**Arabidopsis thaliana RABF2B (Ras-related protein RABF2b) [Q9SN68]**

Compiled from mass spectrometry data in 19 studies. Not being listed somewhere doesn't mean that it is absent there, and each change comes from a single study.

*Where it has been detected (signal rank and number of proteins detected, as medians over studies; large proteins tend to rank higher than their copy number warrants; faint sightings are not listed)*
root  rank 980 of 6600 (5 studies, 640 to 1800)
seed  rank 1300 of 7800 (1 study)
shoot  rank 1600 of 5200 (4 studies, 950 to 2200)
cell suspension culture  rank 1700 of 4800 (1 study)
seedling  rank 2100 of 5400 (5 studies, 1500 to 3100)
leaf  rank 1900 of 4300 (1 study)
rosette  rank 2400 of 4600 (2 studies, 1600 to 3200)
whole plant  rank 3800 of 7500 (2 studies, 2500 to 5200)

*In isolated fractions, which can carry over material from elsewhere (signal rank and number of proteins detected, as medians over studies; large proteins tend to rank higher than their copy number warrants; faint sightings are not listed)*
root, plasma membrane  rank 1400 of 4800 (1 study)

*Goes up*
pNHP1 line vs wild type — leaves of 28-day-old Arabidopsis thaliana plants — 1.5× (n=3)

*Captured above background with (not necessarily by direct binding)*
AHA-labelled click enrichment vs no-AHA control — click-enriched newly synthesized proteins from Arabidopsis thaliana seedlings — 3× (n=4)